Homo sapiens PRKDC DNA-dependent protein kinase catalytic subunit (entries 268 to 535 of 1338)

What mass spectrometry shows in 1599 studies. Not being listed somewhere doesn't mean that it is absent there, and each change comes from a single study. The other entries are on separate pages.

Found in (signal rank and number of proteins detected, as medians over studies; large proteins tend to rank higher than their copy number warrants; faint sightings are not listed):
HBEC3-KT cells; #88 of 4600 (1 study)
iPSC-derived myoblasts; #99 of 5700 (1 study)
NCI-H292 cells; #59 of 2000 (1 study)
low-density neutrophils; #75 of 3200 (1 study)
intestinal epithelial cell monolayers; #98 of 5500 (1 study)
medulloblastoma tumor; #120 of 8300 (1 study)
iPSC-derived cortical neurons; #98 of 5500 (2 studies, 35 to 160)
PC-3 cells; #100 of 5800 (10 studies, middle half 76 to 520)
A549 cells (Homo sapiens with Severe acute respiratory syndrome coronavirus 2); #86 of 4100 (4 studies, 25 to 390)
kidney tubulointerstitium; #110 of 6800 (1 study)
LOUCY cells; #83 of 3600 (1 study)
cortical plate; #70 of 2600 (1 study)
MOLT-16 cells; #80 of 3400 (1 study)
organotypic epidermis; #110 of 6700 (1 study)
monocytes (Homo sapiens with Zika virus); #74 of 2800 (1 study)
THP-1 cells (Homo sapiens with Mycobacterium marinum); #77 of 3100 (1 study)
H1688 cells; #66 of 2200 (1 study)
Huh7 cells (Homo sapiens with Severe acute respiratory syndrome coronavirus 2); #110 of 5900 (2 studies, 14 to 200)
Expi293F cells; #86 of 3400 (1 study)
KARPAS-45 cells; #86 of 3400 (1 study)
regulatory T cells; #83 of 3100 (1 study)
conventional CD4+ T cells; #82 of 3000 (1 study)
N/TERT keratinocytes; #100 of 4700 (1 study)
stem cell-derived cardiomyocyte aggregates; #96 of 4000 (1 study)
LNCaP cells; #110 of 5000 (8 studies, middle half 24 to 250)
HPAF-II cells; #98 of 3800 (2 studies, 53 to 140)
JSQ-3 cells; #91 of 3300 (1 study)
induced pluripotent stem cells; #130 of 7000 (20 studies, middle half 51 to 210)
CD3+ T cells; #90 of 3100 (1 study)
brain microvascular endothelial cells; #110 of 4900 (5 studies, 75 to 360)
HSB-2 cells; #94 of 3300 (1 study)
triple-negative breast cancer cells; #78 of 2300 (1 study)
MIA PaCa-2 cells; #120 of 5100 (13 studies, middle half 53 to 330)
NCI-H838 cells; #92 of 3100 (1 study)
MDA-MB-231 cells; #110 of 4100 (38 studies, middle half 49 to 460)
U-87 MG cells; #120 of 5200 (4 studies, 37 to 480)
honeycomb cyst airway; #100 of 3500 (1 study)
DLD-1 cells; #110 of 3800 (9 studies, middle half 65 to 330)
ventricular zone; #89 of 2600 (1 study)
foreskin fibroblasts; #97 of 3000 (3 studies, 35 to 640)
U251 cells; #130 of 5400 (3 studies, 49 to 200)
SUM159PT cells; #130 of 5600 (6 studies, 6 to 700)
ReN-derived astrocytes; #86 of 2300 (1 study)
gastric tumor tissue; #69 of 1500 (1 study)
H9 embryonic stem cells; #120 of 4600 (1 study)
T-REx-293 cells; #150 of 7100 (2 studies, 39 to 260)
hepatocyte-like cells; #100 of 3300 (1 study)
VCaP cells; #140 of 6300 (2 studies, 20 to 270)
dermal lymphatic endothelial cells; #120 of 4600 (1 study)
synovial fibroblasts; #140 of 6000 (1 study)
meibomian gland carcinoma cells; #110 of 3800 (1 study)
NB1 cells; #170 of 8300 (2 studies, 4 to 340)
RD cells; #160 of 7700 (2 studies, 38 to 290)
OMM2.5 cells; #110 of 3400 (1 study)
ChiPS4 cells; #120 of 3900 (1 study)
glioma stem cells; #160 of 7000 (3 studies, 87 to 280)
SeAx cells; #110 of 3500 (1 study)
PL45 cells; #95 of 2500 (1 study)
A375 cells; #140 of 5600 (16 studies, middle half 69 to 350)
AsPC-1 cells; #120 of 4000 (3 studies, 42 to 140)
CHLA-266 cells; #100 of 2700 (1 study)
iPSC-derived neural stem cells; #78 of 1500 (1 study)
small airway; #100 of 2600 (1 study)
ARPE-19 cells; #160 of 6600 (2 studies, 23 to 310)
SW48 cells; #120 of 3400 (1 study)
H226 cells; #110 of 3100 (1 study)
nasal epithelium ALI culture; #130 of 4300 (1 study)
MOLM-13 cells; #140 of 4800 (4 studies, 15 to 700)
lung tumor; #140 of 4700 (5 studies, 19 to 950)
pancreatic tumor epithelium; #120 of 3200 (1 study)
KCNR cells; #200 of 8700 (1 study)
PSN1 cells; #200 of 8900 (1 study)
low-grade serous ovarian carcinoma cell lines; #160 of 5500 (1 study)
bone marrow leukemic blasts; #99 of 2200 (1 study)
HUVEC-CS cells; #160 of 5900 (1 study)
SUIT-2 cells; #100 of 2300 (2 studies)
brainstem organoids; #120 of 3000 (1 study)
MRC-5 cells; #130 of 3500 (3 studies, 31 to 210)
SGBS preadipocytes; #110 of 2600 (1 study)
nasal epithelium ALI culture (Homo sapiens with Severe acute respiratory syndrome coronavirus 2); #140 of 4300 (1 study)
HT-29 cells; #190 of 7100 (6 studies, 21 to 690)
BJ-5ta cells; #180 of 6400 (1 study)
SW480 cells; #180 of 6500 (9 studies, middle half 120 to 300)
OSU-CLL cells; #65 of 840 (1 study)
NCI-H23 cells; #160 of 5400 (2 studies, 84 to 250)
neuroblastoma cells; #120 of 2700 (2 studies, 11 to 220)
HL-60 cells; #150 of 4600 (6 studies, 9 to 1100)
WPMY-1 cells; #120 of 3100 (1 study)
trophectoderm stem cells; #120 of 3000 (1 study)
SEM cells; #200 of 8100 (1 study)
1411H cells; #100 of 2100 (1 study)
induced neurons; #180 of 5900 (5 studies, 65 to 350)
pancreatic islets; #160 of 4700 (3 studies, 99 to 340)
RPE1 cells; #130 of 3000 (5 studies, 44 to 320)
HPAC cells; #120 of 2400 (3 studies, 31 to 140)
meningioma; #95 of 1600 (2 studies, 49 to 140)
bone marrow-derived mesenchymal stromal cells; #61 of 650 (1 study)
iPSC-derived midbrain progenitor cells; #200 of 6700 (1 study)
cortical neurons; #110 of 2200 (1 study)
MKN cells; #110 of 2200 (1 study)
dermal microvascular endothelial cells; #200 of 6700 (2 studies, 14 to 380)
iPSC-derived neural stem cells (Homo sapiens with Dengue virus); #93 of 1500 (1 study)
H441 cells; #210 of 7600 (3 studies, 140 to 360)
umbilical cord blood; #110 of 2200 (1 study)
epithelium overlying fibroblastic foci; #120 of 2500 (1 study)
ECRF24 cells; #140 of 3300 (1 study)
T-ALL cells; #170 of 4800 (2 studies, 41 to 300)
A2780 cells; #210 of 7300 (3 studies, 180 to 320)
OECM-1 cells; #200 of 6700 (1 study)
endothelial cells; #130 of 2700 (2 studies, 9 to 250)
fibroblasts; #190 of 5700 (6 studies, 16 to 410)
KM12 cells; #190 of 5500 (2 studies, 55 to 320)
OE33 cells; #170 of 4600 (2 studies, 53 to 290)
lymph node; #110 of 2000 (1 study)
786-O cells; #100 of 1600 (3 studies, 43 to 140)
LN-229 cells; #120 of 2000 (2 studies, 79 to 150)
KURAMOCHI cells; #180 of 5100 (1 study)
CD4+ T cells; #190 of 5200 (4 studies, 75 to 390)
Mast97 cells; #240 of 8700 (1 study)
MV4-11 cells; #210 of 6300 (6 studies, 17 to 400)
Merkel cell carcinoma xenograft tumor (Homo sapiens with Mus musculus); #270 of 11000 (1 study)
HEK293T cells; #190 of 4900 (49 studies, middle half 39 to 350)
bone marrow stromal stem cells; #160 of 3700 (1 study)
trophoblast stem cells; #190 of 5200 (2 studies, 25 to 360)
SH-SY5Y cells; #220 of 7100 (15 studies, middle half 20 to 400)
A431/CCKBR cells; #160 of 3500 (1 study)
cancer-associated fibroblasts; #220 of 6700 (2 studies, 44 to 400)
LP-1 cells; #240 of 8100 (1 study)
breast cell lines; #130 of 2300 (1 study)
ACH-3P cells; #140 of 2600 (1 study)
MCF7 cells; #180 of 4200 (35 studies, middle half 60 to 440)
MEG-01 cells; #240 of 7300 (2 studies, 170 to 310)
Panc-1 cells; #200 of 5300 (9 studies, middle half 100 to 500)
T47D cells; #180 of 4300 (8 studies, middle half 42 to 330)
SaOS-2 cells; #210 of 5400 (2 studies, 17 to 400)
neural progenitor cells; #210 of 5700 (5 studies, 140 to 440)
SK-N-BE(2) cells; #230 of 6600 (2 studies, 16 to 440)
MAST109 cells; #270 of 8700 (1 study)
22Rv1 cells; #210 of 5100 (9 studies, middle half 24 to 330)
colorectal tumor; #180 of 4000 (5 studies, 130 to 1800)
BT-474 cells; #220 of 5800 (4 studies, 4 to 430)
SW620 cells; #210 of 5000 (6 studies, 74 to 710)
OPM-2 cells; #260 of 8100 (1 study)
pancreatic cancer cells; #230 of 6300 (3 studies, 67 to 240)
iPSC-derived neural stem cells (Homo sapiens with Zika virus); #110 of 1500 (1 study)
Hs 766T cells; #140 of 2400 (2 studies, 130 to 160)
iPSC-derived cardiomyocytes; #200 of 4600 (8 studies, middle half 150 to 290)
PC-3 and PC-3M cells; #150 of 2600 (1 study)
cardiac microtissue; #170 of 3300 (1 study)
choroid plexus organoids; #240 of 6300 (1 study)
Huh7 cells; #240 of 6500 (14 studies, middle half 110 to 410)
SK-OV-3 cells; #200 of 4400 (4 studies, 49 to 360)
K029A cells; #250 of 6600 (1 study)
gastric tumor tissue immune cells; #120 of 1600 (1 study)
prostate cancer cells; #260 of 7100 (3 studies, 25 to 340)
SK-N-SH cells; #180 of 3300 (1 study)
NCI-H1650 cells; #180 of 3300 (1 study)
SCC61 cells; #180 of 3300 (1 study)
OVCAR-3 cells; #280 of 8700 (2 studies, 210 to 360)
ACHN cells; #180 of 3400 (1 study)
NIH:OVCAR-3 cells; #220 of 4900 (1 study)
H292 cells; #130 of 1700 (1 study)
HEK293 cells; #230 of 5400 (53 studies, middle half 51 to 400)
DAOY cells; #240 of 5900 (2 studies, 63 to 420)
Caco-2 cells; #210 of 4500 (7 studies, 24 to 1200)
LUHMES cells; #220 of 4700 (2 studies, 10 to 430)
ES-2 cells; #220 of 4800 (1 study)
SK-N-SH cells (Homo sapiens with Japanese encephalitis virus); #180 of 3200 (1 study)
glioblastoma; #190 of 3400 (8 studies, middle half 170 to 440)
OVCAR-8 cells; #250 of 6000 (3 studies, 31 to 410)
luminal progenitor cells; #250 of 5800 (1 study)
MD55A3 cells; #280 of 7700 (1 study)
neural stem cells; #300 of 8400 (2 studies, 230 to 370)
AML cells; #250 of 5800 (4 studies, 8 to 730)
EA.hy926 cells; #290 of 7900 (2 studies, 160 to 430)
Caki-1 cells; #160 of 2200 (3 studies, 130 to 290)
HSC-6 cells; #190 of 3200 (1 study)
HEK293 Flp-In cells; #310 of 8400 (1 study)
epidermal keratinocytes; #190 of 3400 (2 studies, 58 to 330)
Calu-3 cells (Homo sapiens with Severe acute respiratory syndrome coronavirus 2); #290 of 7400 (4 studies, 8 to 660)
patient-derived tumoroids; #280 of 6600 (1 study)
Capan-2 cells; #170 of 2400 (3 studies, 79 to 200)
paraganglioma; #200 of 3500 (1 study)
metastatic pancreatic ductal adenocarcinoma tumor; #290 of 7000 (1 study)
SQ20B cells; #200 of 3200 (1 study)
hCMEC/D3 cells; #260 of 5500 (2 studies, 210 to 300)
RPTEC/TERT1 cells; #200 of 3300 (2 studies, 120 to 280)
skin-derived mast cells; #220 of 4100 (1 study)
breast tumor; #210 of 3700 (8 studies, middle half 78 to 280)
cardiac fibroblasts; #170 of 2400 (1 study)
SW1463 cells; #330 of 8600 (1 study)
retina; #230 of 4100 (2 studies, 32 to 420)
K562 cells; #270 of 5900 (24 studies, middle half 50 to 400)
SK-N-SH cells (Homo sapiens with West Nile virus); #200 of 3200 (1 study)
MSTO-211H spheroids; #68 of 360 (1 study)
HAP1 cells; #300 of 7000 (12 studies, middle half 8 to 400)
Flp-In 293 cells; #320 of 7700 (1 study)
skin tumor; #290 of 6500 (1 study)
colon mucosa; #220 of 3700 (4 studies, 130 to 320)
HFE145 cells; #180 of 2400 (1 study)
LPS141 cells; #300 of 6600 (1 study)
aortic endothelial cells; #290 of 6100 (2 studies, 110 to 470)
QBI-293 cells; #310 of 7000 (1 study)
mesenchymal stem cells; #260 of 4800 (4 studies, 14 to 600)
oral squamous cell carcinoma tissue; #150 of 1700 (1 study)
Caki-2 cells; #220 of 3300 (1 study)
OV81.2 cells; #320 of 7200 (1 study)
HMC3 cells; #340 of 8100 (2 studies, 100 to 580)
H1792 cells; #200 of 2900 (1 study)
prefrontal cortex; #350 of 8500 (1 study)
Ishikawa cells; #280 of 5400 (2 studies, 27 to 530)
QH cells; #230 of 3500 (1 study)
uterosacral ligament; #120 of 870 (1 study)
C1R cells; #190 of 2200 (1 study)
midbrain organoids; #260 of 4400 (2 studies, 41 to 480)
Calu-3 cells; #340 of 7400 (2 studies, 22 to 660)
H1299 cells; #340 of 7300 (3 studies, 230 to 460)
HT-1080 cells; #280 of 5000 (5 studies, 17 to 600)
cerebral organoids; #290 of 5400 (9 studies, middle half 96 to 350)
KM12C cells; #320 of 6800 (1 study)
CaOV3 cells; #280 of 5000 (1 study)
Ramos cells; #270 of 4500 (5 studies, 36 to 330)
LX-2 cells; #340 of 7300 (2 studies, 190 to 490)
colorectal cancer organoids; #280 of 4600 (4 studies, 11 to 500)
endometrium; #260 of 4000 (1 study)
pancreatic tumor; #290 of 5100 (4 studies, 100 to 690)
MNT-1 cells; #310 of 5800 (2 studies, 130 to 500)
iPSC-derived astrocytes; #340 of 6800 (4 studies, 45 to 610)
HEK293T cells (Homo sapiens with Human immunodeficiency virus 2); #120 of 820 (1 study)
BT12 cells; #200 of 2400 (1 study)
air-liquid interface bronchial epithelial cultures (Homo sapiens with Rhinovirus C); #180 of 1900 (1 study)
KM12SM cells; #350 of 6700 (1 study)
HPDE cells; #210 of 2500 (1 study)
BJ fibroblasts; #210 of 2500 (1 study)
HD-MB03 cells; #280 of 4300 (2 studies, 240 to 320)
breast lobules; #130 of 900 (1 study)
ileum; #260 of 3500 (1 study)
JHOC-5 cells; #360 of 6900 (2 studies, 250 to 480)
monocytes; #240 of 2900 (4 studies, 100 to 610)
iPSC-derived neurons; #360 of 6800 (6 studies, 21 to 780)
MM.1S cells; #330 of 5600 (8 studies, middle half 27 to 540)
dental pulp stem cells; #290 of 4400 (1 study)
AC16 cells; #360 of 6500 (2 studies, 240 to 480)
CFPAC-1 cells; #210 of 2200 (2 studies, 170 to 240)
pancreatic stroma; #200 of 2000 (1 study)
naive B cells; #260 of 3300 (2 studies, 68 to 450)
AGS cells; #330 of 5300 (3 studies, 330 to 370)
HEK293T cells (Homo sapiens with Human immunodeficiency virus 1); #130 of 800 (1 study)
OVSAHO cells; #320 of 5000 (1 study)
exocrine pancreas parenchyma; #230 of 2500 (1 study)
bone marrow plasma cells; #320 of 4900 (2 studies, 15 to 630)
3D bone model; #270 of 3300 (1 study)
NBL-S cells; #290 of 3900 (1 study)
HepG2 cells; #360 of 5800 (21 studies, middle half 75 to 520)
thyroid; #210 of 1900 (3 studies, 140 to 1200)
IGROV1 cells; #340 of 5200 (1 study)
KGN cells; #300 of 4100 (3 studies, 64 to 740)
Huh1 cells; #360 of 5900 (2 studies, 20 to 700)
stem cell-derived islets; #320 of 4700 (1 study)
HUVEC; #370 of 6000 (7 studies, 51 to 490)
brain endothelial cells; #440 of 8500 (1 study)
BT40 cells; #330 of 4600 (1 study)
placental villi (Homo sapiens with Zika virus); #270 of 3200 (1 study)
LS174T cells; #330 of 4700 (2 studies, 160 to 500)
SK-MEL-2 cells; #390 of 6600 (1 study)
Purkinje cells; #280 of 3400 (1 study)
NCM460 cells; #180 of 1300 (1 study)
NCI-H1975 cells; #360 of 5500 (2 studies, 100 to 620)